**Escherichia coli yqhD (NADPH-dependent aldehyde reductase YqhD)**

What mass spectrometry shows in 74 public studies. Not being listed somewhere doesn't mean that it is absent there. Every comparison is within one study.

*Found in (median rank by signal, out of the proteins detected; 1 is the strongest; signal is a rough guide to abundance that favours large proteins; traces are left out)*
cultured cells (Escherichia coli with Eggerthella lenta); rank 280 of 1300 (1 study)
adhered cells; rank 370 of 1000 (1 study)
cultured cells (Escherichia coli with Escherichia phage hildybeyeler); rank 570 of 2400 (1 study)
cultured cells; rank 490 of 1700 (65 studies, middle half 340 to 630)
cultured cells (Escherichia coli with Escherichia virus T7); rank 650 of 2700 (1 study)
cultured cells (Escherichia coli with Piromyces finnis); rank 610 of 1600 (1 study)
biofilm; rank 1100 of 2100 (2 studies, 1000 to 1100)

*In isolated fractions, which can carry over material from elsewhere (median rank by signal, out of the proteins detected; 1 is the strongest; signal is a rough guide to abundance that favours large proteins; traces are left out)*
cultured cells, insoluble fraction; rank 330 of 1900 (1 study)

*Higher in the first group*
Escherichia coli K-12 cells | editing-deficient IleRS vs wild-type IleRS, both with clpB deletion and valine added | 2-fold (n=4)
Escherichia coli K-12 cells | editing-deficient IleRS vs wild-type IleRS, both with clpB deletion and norvaline added | 2.6-fold (n=4)
Escherichia coli K-12 cells | valine added vs no addition, editing-deficient IleRS with clpB deletion | 1.8-fold (n=4)
Escherichia coli K-12 cells | norvaline added vs no addition, editing-deficient IleRS with clpB deletion | 2.6-fold (n=4); this study has 2 more such comparisons
Escherichia coli K-12 DH5α cells grown in M9LB medium | early stationary phase vs exponential phase | 1.3-fold (n=3)
Escherichia coli K-12 MG1655 cultures | lon E240K suppressor vs rnpA49 parent, both at 30 C | 1.3-fold (n=2)
Escherichia coli BLR(DE3) cells grown in Luria Bertani broth | stationary phase (22 h) vs exponential phase (3 h) | 4.5-fold (n=5)
engineered fermentation-deficient Escherichia coli CM15 strain expressing the rBOX fatty-alcohol pathway, grown on glucose in M9 medium | evolved clones after 18 rounds of adaptive evolution vs starting unevolved strain | 4.5-fold (n=3)
soluble fraction of E. coli delta metC cells grown in minimal medium to stationary phase | Resc4 expression vs natural metC expression | 1.7-fold (n=3)
human SNU-C5 colorectal cancer cells | EPEC-1 infection (2 h) vs uninfected | 22-fold (n=2)
human SNU-C5 colorectal cancer cells | EPEC-2 infection (2 h) vs uninfected | 18-fold (n=2)
human SNU-C5 colorectal cancer cells | EPEC-1 TirAA infection (2 h) vs uninfected | 26-fold (n=2)

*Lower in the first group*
Escherichia coli MG1655 cells grown in LB | dnaKJ deletion vs wild type | 1.7-fold (n=2)
uropathogenic Escherichia coli CFT073 cells grown in MOPS glucose minimal medium | aerobic vs anaerobic growth, wild type | 4.9-fold (n=3)
Escherichia coli K-12 MG1655 cells grown in MOPS glucose minimal medium | aerobic vs anaerobic growth, wild type | 3.8-fold (n=3)
Escherichia coli K-12 cells growing in LB | 90 min outgrowth vs stationary phase (0 min) | 3.5-fold (n=2)
Escherichia coli ATCC 25922 grown to early stationary phase in Mueller-Hinton broth | nitroxoline-resistant mutant M10 vs wild type | 2.3-fold (n=4)
Escherichia coli K-12 MG1655 cultures | 5x rnpA49 amplification vs rnpA49 parent, both at 40 C | 1.3-fold (n=2)
Escherichia coli BW25113 cells grown anaerobically in LB with nitrate | tusA deletion vs wild type | 2.3-fold (n=3)
Escherichia coli BW25113 cells grown anaerobically in LB with nitrate | mnmA deletion vs wild type | 2.4-fold (n=3)
engineered formatotrophic Escherichia coli K4 strains | K4M* strain vs K4e parental strain | 1.8-fold (n=3)
engineered formatotrophic Escherichia coli K4 strains | evolved K4Me2 vs K4e parental strain | 1.9-fold (n=3)
Escherichia coli BW25113 cells grown in M9 minimal medium | glucose plus casamino acids vs glucose only, wild type | 5-fold (n=3)
Escherichia coli BW25113 cells grown in M9 minimal medium | glucose plus casamino acids vs glucose only, argR deletion | 2.7-fold (n=3)
Escherichia coli cells grown in M9 minimal medium | glucose plus casamino acids vs glucose only, strain LY177 | 1.6-fold (n=3)
engineered E. coli strain MX203 cultures | 0.05 mM IPTG vs no IPTG, phaB plasmid | 8.5-fold (n=3)
engineered E. coli strain MX203 cultures | 0.5 mM IPTG vs no IPTG, phaB plasmid | 73-fold (n=3)

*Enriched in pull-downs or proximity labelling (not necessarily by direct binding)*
soluble lysate of Escherichia coli on Ni-NTA columns | Resc4 pull-down vs column without bait | quantified only in Resc4 bait (n=2)

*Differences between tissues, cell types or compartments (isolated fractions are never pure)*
Escherichia coli K-12 MG1655 cells grown in LB to early stationary phase | Tris/Triton X-100-soluble fraction vs Tris-soluble fraction | quantified only in Tris-soluble (n=3)
Escherichia coli cultured cells | outer membrane vesicles vs parent whole bacteria | 6.5-fold lower (n=3)